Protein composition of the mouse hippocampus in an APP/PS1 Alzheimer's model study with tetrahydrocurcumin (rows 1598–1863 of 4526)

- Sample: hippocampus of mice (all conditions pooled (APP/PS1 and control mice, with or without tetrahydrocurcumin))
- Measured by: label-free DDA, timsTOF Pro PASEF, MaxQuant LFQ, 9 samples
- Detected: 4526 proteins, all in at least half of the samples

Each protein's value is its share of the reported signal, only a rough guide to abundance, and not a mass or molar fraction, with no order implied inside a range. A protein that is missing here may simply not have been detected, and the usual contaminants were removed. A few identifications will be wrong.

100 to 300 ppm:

| symbol | name |
| --- | --- |
| Abcd3 | ATP-binding cassette sub-family D member 3 |
| Acap2 | Arf-GAP with coiled-coil, ANK repeat and PH domain-containing protein 2 |
| Acin1 | Apoptotic chromatin condensation inducer in the nucleus |
| Acot1 | Acyl-coenzyme A thioesterase 1 |
| Acot13 | Acyl-coenzyme A thioesterase 13 |
| Acsl1 | Long-chain-fatty-acid--CoA ligase 1 |
| Adgrl3 | Adhesion G protein-coupled receptor L3 |
| Aimp1 | Aminoacyl tRNA synthase complex-interacting multifunctional protein 1 |
| Aimp2 | Aminoacyl tRNA synthase complex-interacting multifunctional protein 2 |
| Aip | AH receptor-interacting protein |
| Akap12 | A-kinase anchor protein 12 |
| Alad | Delta-aminolevulinic acid dehydratase |
| Aldh4a1 | Delta-1-pyrroline-5-carboxylate dehydrogenase, mitochondrial |
| Alms1 | Centrosome-associated protein ALMS1 |
| Anp32a | Acidic leucine-rich nuclear phosphoprotein 32 family member A |
| Anxa11 | Annexin A11 |
| Anxa3 | Annexin A3 |
| Armc1 | Armadillo repeat-containing protein 1 |
| Armt1 | Damage-control phosphatase ARMT1 |
| Asap1 | Arf-GAP with SH3 domain, ANK repeat and PH domain-containing protein 1 |
| Asns | Asparagine synthetase [glutamine-hydrolyzing] |
| Atad1 | Outer mitochondrial transmembrane helix translocase |
| Atp6v1g2 | V-type proton ATPase subunit G 2 |
| Banf1 | Barrier-to-autointegration factor |
| Bcas3 | BCAS3 microtubule associated cell migration factor |
| Bltp3b | Bridge-like lipid transfer protein family member 3B |
| Bola2 | BolA-like protein 2 |
| Btf3l4 | Transcription factor BTF3 homolog 4 |
| Bub3 | Mitotic checkpoint protein BUB3 |
| Cab39 | Calcium-binding protein 39 |
| Cadps2 | Calcium-dependent secretion activator 2 |
| Calu | Calumenin |
| Camkk2 | Calcium/calmodulin-dependent protein kinase kinase 2 |
| Camsap1 | Calmodulin-regulated spectrin-associated protein 1 |
| Camsap2 | Calmodulin-regulated spectrin-associated protein 2 |
| Ccdc136 | Coiled-coil domain-containing protein 136 |
| Cd200 | OX-2 membrane glycoprotein |
| Cdc42bpa | Serine/threonine-protein kinase MRCK alpha |
| Cdh11 | Cadherin-11 |
| Cdk14 | Cyclin-dependent kinase 14 |
| Ckap4 | Cytoskeleton-associated protein 4 |
| Cnot1 | CCR4-NOT transcription complex subunit 1 |
| Coro1b | Coronin-1B |
| Cpne2 | Copine-2 |
| Cpne5 | Copine-5 |
| Cpt1c | Palmitoyl thioesterase CPT1C |
| Crip2 | Cysteine-rich protein 2 |
| Crk | Adapter molecule crk |
| Crybb1 | Beta-crystallin B1 |
| Csde1 | Cold shock domain-containing protein E1 |
| Ctnna1 | Catenin alpha-1 |
| Cyb5a | Cytochrome b5 |
| Daam2 | Disheveled-associated activator of morphogenesis 2 |
| Dagla | Diacylglycerol lipase-alpha |
| Dazap1 | DAZ-associated protein 1 |
| Ddost | Dolichyl-diphosphooligosaccharide--protein glycosyltransferase 48 kDa subunit |
| Decr1 | 2,4-dienoyl-CoA reductase [(3E)-enoyl-CoA-producing], mitochondrial |
| Dhodh | Dihydroorotate dehydrogenase (quinone), mitochondrial |
| Diaph1 | Protein diaphanous homolog 1 |
| Dpp3 | Dipeptidyl peptidase 3 |
| Ecpas | Proteasome adapter and scaffold protein ECM29 |
| Eea1 | Early endosome antigen 1 |
| Eif2s3x | Eukaryotic translation initiation factor 2 subunit 3, X-linked |
| Eif3f | Eukaryotic translation initiation factor 3 subunit F |
| Eif3g | Eukaryotic translation initiation factor 3 subunit G |
| Eif3i | Eukaryotic translation initiation factor 3 subunit I |
| Eif4a3 | Eukaryotic initiation factor 4A-III |
| Eif4h | Eukaryotic translation initiation factor 4H |
| Elfn2 | Protein phosphatase 1 regulatory subunit 29 |
| Emd | Emerin |
| Exoc3 | Exocyst complex component 3 |
| Exoc5 | Exocyst complex component 5 |
| Fdps | Farnesyl pyrophosphate synthase |
| Fkbp8 | Peptidyl-prolyl cis-trans isomerase FKBP8 |
| Flad1 | FAD synthase |
| Fmn2 | Formin-2 |
| Fmnl1 | Formin-like protein 1 |
| Ftl1 | Ferritin light chain 1 |
| Fubp1 | Far upstream element-binding protein 1 |
| Gabrg2 | Gamma-aminobutyric acid receptor subunit gamma-2 |
| Gapvd1 | GTPase-activating protein and VPS9 domain-containing protein 1 |
| Gba2 | Non-lysosomal glucosylceramidase |
| Gclc | Glutamate--cysteine ligase catalytic subunit |
| Gdpd1 | Lysophospholipase D GDPD1 |
| Gga3 | ADP-ribosylation factor-binding protein GGA3 |
| Gnai1 | Guanine nucleotide-binding protein G(i) subunit alpha-1 |
| Gorasp2 | Golgi reassembly-stacking protein 2 |
| Gprasp2 | G-protein coupled receptor-associated sorting protein 2 |
| Gstm7 | Glutathione S-transferase Mu 7 |
| Gsto1 | Glutathione S-transferase omega-1 |
| Gstz1 | Maleylacetoacetate isomerase |
| Hmgcl | Hydroxymethylglutaryl-CoA lyase, mitochondrial |
| Itgav | Integrin alpha-V |
| Kctd16 | BTB/POZ domain-containing protein KCTD16 |
| Kiaa1549 | UPF0606 protein KIAA1549 |
| Lamtor1 | Ragulator complex protein LAMTOR1 |
| Lin7a | Protein lin-7 homolog A |
| Llgl1 | Lethal(2) giant larvae protein homolog 1 |
| Lnpk | Endoplasmic reticulum junction formation protein lunapark |
| M6pr | Cation-dependent mannose-6-phosphate receptor |
| Map2k6 | Dual specificity mitogen-activated protein kinase kinase 6 |
| Mast3 | Microtubule-associated serine/threonine-protein kinase 3 |
| Micu3 | Calcium uptake protein 3, mitochondrial |
| Mob4 | MOB-like protein phocein |
| Mpc2 | Mitochondrial pyruvate carrier 2 |
| Mpp1 | 55 kDa erythrocyte membrane protein |
| Mtfp1 | Mitochondrial fission process protein 1 |
| Mtfr1l | Mitochondrial fission regulator 1-like |
| Myef2 | Myelin expression factor 2 |
| Nfu1 | NFU1 iron-sulfur cluster scaffold homolog, mitochondrial |
| Nucb1 | Nucleobindin-1 |
| Nudc | Nuclear migration protein nudC |
| Nudt2 | Bis(5'-nucleosyl)-tetraphosphatase [asymmetrical] |
| Nudt21 | Cleavage and polyadenylation specificity factor subunit 5 |
| Numbl | Numb-like protein |
| Padi2 | Protein-arginine deiminase type-2 |
| Pdk3 | [Pyruvate dehydrogenase (acetyl-transferring)] kinase isozyme 3, mitochondrial |
| Pdpr | Pyruvate dehydrogenase phosphatase regulatory subunit, mitochondrial |
| Pds5b | Sister chromatid cohesion protein PDS5 homolog B |
| Pef1 | Peflin |
| Pepd | Xaa-Pro dipeptidase |
| Pgbd5 | PiggyBac transposable element-derived protein 5 |
| Phpt1 | 14 kDa phosphohistidine phosphatase |
| Plcg1 | 1-phosphatidylinositol 4,5-bisphosphate phosphodiesterase gamma-1 |
| Plcl2 | Inactive phospholipase C-like protein 2 |
| Pld3 | 5'-3' exonuclease PLD3 |
| Plxnb2 | Plexin-B2 |
| Ppp4r4 | Serine/threonine-protein phosphatase 4 regulatory subunit 4 |
| Prkaa1 | 5'-AMP-activated protein kinase catalytic subunit alpha-1 |
| Prmt5 | Protein arginine N-methyltransferase 5 |
| Prxl2a | Peroxiredoxin-like 2A |
| Prxl2b | Prostamide/prostaglandin F synthase |
| Q91V76 | Ester hydrolase C11orf54 homolog |
| Rab11fip2 | Rab11 family-interacting protein 2 |
| Rab11fip5 | Rab11 family-interacting protein 5 |
| Rab14 | Ras-related protein Rab-14 |
| Rab18 | Ras-related protein Rab-18 |
| Rabep1 | Rab GTPase-binding effector protein 1 |
| Rabl6 | Rab-like protein 6 |
| Rap1b | Ras-related protein Rap-1b |
| Rap1gap2 | Rap1 GTPase-activating protein 2 |
| Rbm14 | RNA-binding protein 14 |
| Rbm3 | RNA-binding protein 3 |
| Rgs7bp | Regulator of G-protein signaling 7-binding protein |
| Rimbp2 | RIMS-binding protein 2 |
| Rpl11 | Large ribosomal subunit protein uL5 |
| Rpl7a | Large ribosomal subunit protein eL8 |
| Rps11 | Small ribosomal subunit protein uS17 |
| Rps13 | Small ribosomal subunit protein uS15 |
| Rps18 | Small ribosomal subunit protein uS13 |
| Rps6kb1 | Ribosomal protein S6 kinase beta-1 |
| Rptor | Regulatory-associated protein of mTOR |
| Rras2 | Ras-related protein R-Ras2 |
| Safb | Scaffold attachment factor B1 |
| Scamp3 | Secretory carrier-associated membrane protein 3 |
| Sf3b3 | Splicing factor 3B subunit 3 |
| Sh3gl3 | Endophilin-A3 |
| Shisa7 | Protein shisa-7 |
| Slc25a25 | Mitochondrial adenyl nucleotide antiporter SLC25A25 |
| Slc27a4 | Long-chain fatty acid transport protein 4 |
| Snph | Syntaphilin |
| Snrnp70 | U1 small nuclear ribonucleoprotein 70 kDa |
| Snta1 | Alpha-1-syntrophin |
| Sorl1 | Sortilin-related receptor |
| Sparcl1 | SPARC-like protein 1 |
| Src | Proto-oncogene tyrosine-protein kinase Src |
| Srp54 | Signal recognition particle subunit SRP54 |
| Stim2 | Stromal interaction molecule 2 |
| Stk32c | Serine/threonine-protein kinase 32C |
| Stoml2 | Stomatin-like protein 2, mitochondrial |
| Strn4 | Striatin-4 |
| Stx7 | Syntaxin-7 |
| Tanc2 | Protein TANC2 |
| Taok1 | Serine/threonine-protein kinase TAO1 |
| Tbcd | Tubulin-specific chaperone D |
| Tfrc | Transferrin receptor protein 1 |
| Thnsl1 | Threonine synthase-like 1 |
| Thnsl2 | Threonine synthase-like 2 |
| Tigar | Fructose-2,6-bisphosphatase TIGAR |
| Timm29 | Mitochondrial import inner membrane translocase subunit Tim29 |
| Tnc | Tenascin |
| Tomm40 | Mitochondrial import receptor subunit TOM40 homolog |
| Tpd52 | Tumor protein D52 |
| Tpm3 | Tropomyosin alpha-3 chain |
| Tppp3 | Tubulin polymerization-promoting protein family member 3 |
| Trim32 | E3 ubiquitin-protein ligase TRIM32 |
| Tsnax | Translin-associated protein X |
| Ttll12 | Tubulin--tyrosine ligase-like protein 12 |
| Txndc5 | Thioredoxin domain-containing protein 5 |
| Usp24 | Ubiquitin carboxyl-terminal hydrolase 24 |
| Vps18 | Vacuolar protein sorting-associated protein 18 homolog |
| Vti1b | Vesicle transport through interaction with t-SNAREs homolog 1B |
| Wdr13 | WD repeat-containing protein 13 |
| Wdr26 | WD repeat-containing protein 26 |
| Wdr44 | WD repeat-containing protein 44 |

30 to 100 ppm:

| gene name | description |
| --- | --- |
| Abcf2 | ATP-binding cassette sub-family F member 2 |
| Acyp1 | Acylphosphatase-1 |
| Adgrb1 | Adhesion G protein-coupled receptor B1 |
| Adgrb3 | Adhesion G protein-coupled receptor B3 |
| Aldh3a2 | Aldehyde dehydrogenase family 3 member A2 |
| Apeh | Acylamino-acid-releasing enzyme |
| Arhgap5 | Rho GTPase-activating protein 5 |
| Arl3 | ADP-ribosylation factor-like protein 3 |
| Atg3 | Ubiquitin-like-conjugating enzyme ATG3 |
| Atg4b | Cysteine protease ATG4B |
| Atxn2l | Ataxin-2-like protein |
| Camsap3 | Calmodulin-regulated spectrin-associated protein 3 |
| Cat | Catalase |
| Cdc5l | Cell division cycle 5-like protein |
| Cfap36 | Cilia- and flagella-associated protein 36 |
| Coasy | Bifunctional coenzyme A synthase |
| Crat | Carnitine O-acetyltransferase |
| Ctps1 | CTP synthase 1 |
| Cul4a | Cullin-4A |
| Dnaja4 | DnaJ homolog subfamily A member 4 |
| Esyt2 | Extended synaptotagmin-2 |
| Fmnl2 | Formin-like protein 2 |
| Fnbp1 | Formin-binding protein 1 |
| Gas7 | Growth arrest-specific protein 7 |
| Gcat | 2-amino-3-ketobutyrate coenzyme A ligase, mitochondrial |
| Gcdh | Glutaryl-CoA dehydrogenase, mitochondrial |
| Gfm1 | Elongation factor G, mitochondrial |
| Glrx | Glutaredoxin-1 |
| Hip1r | Huntingtin-interacting protein 1-related protein |
| Iscu | Iron-sulfur cluster assembly enzyme ISCU |
| Khdrbs1 | KH domain-containing, RNA-binding, signal transduction-associated protein 1 |
| Klc2 | Kinesin light chain 2 |
| Larp1 | La-related protein 1 |
| Ly6h | Lymphocyte antigen 6H |
| Macrod1 | ADP-ribose glycohydrolase MACROD1 |
| Man2c1 | Alpha-mannosidase 2C1 |
| Map2k2 | Dual specificity mitogen-activated protein kinase kinase 2 |
| Map6d1 | MAP6 domain-containing protein 1 |
| Mapk10 | Mitogen-activated protein kinase 10 |
| Mycbp2 | E3 ubiquitin-protein ligase MYCBP2 |
| Ndufb3 | NADH dehydrogenase [ubiquinone] 1 beta subcomplex subunit 3 |
| Ngef | Ephexin-1 |
| Nit2 | Omega-amidase NIT2 |
| Nlgn1 | Neuroligin-1 |
| Nln | Neurolysin, mitochondrial |
| Nol3 | Nucleolar protein 3 |
| Nrbp1 | Nuclear receptor-binding protein |
| Pacsin2 | Protein kinase C and casein kinase substrate in neurons protein 2 |
| Pde4d | 3',5'-cyclic-AMP phosphodiesterase 4D |
| Pfdn5 | Prefoldin subunit 5 |
| Pithd1 | PITH domain-containing protein 1 |
| Ppp6r3 | Serine/threonine-protein phosphatase 6 regulatory subunit 3 |
| Ptprn2 | Receptor-type tyrosine-protein phosphatase N2 |
| Rala | Ras-related protein Ral-A |
| Ralgapb | Ral GTPase-activating protein subunit beta |
| Rpl17 | Large ribosomal subunit protein uL22 |
| Scp2 | Sterol carrier protein 2 |
| Sez6l2 | Seizure 6-like protein 2 |
| Sipa1l3 | Signal-induced proliferation-associated 1-like protein 3 |
| Sord | Sorbitol dehydrogenase |
| Stub1 | E3 ubiquitin-protein ligase CHIP |
| Synrg | Synergin gamma |
| Syt17 | Synaptotagmin-17 |
| Tmem65 | Transmembrane protein 65 |
| Tsg101 | Tumor susceptibility gene 101 protein |
| Ube2m | NEDD8-conjugating enzyme Ubc12 |
| Ubqln1 | Ubiquilin-1 |
| Vps28 | Vacuolar protein sorting-associated protein 28 homolog |
| Vwa8 | von Willebrand factor A domain-containing protein 8 |
| Yme1l1 | ATP-dependent zinc metalloprotease YME1L1 |
| Zfyve1 | Zinc finger FYVE domain-containing protein 1 |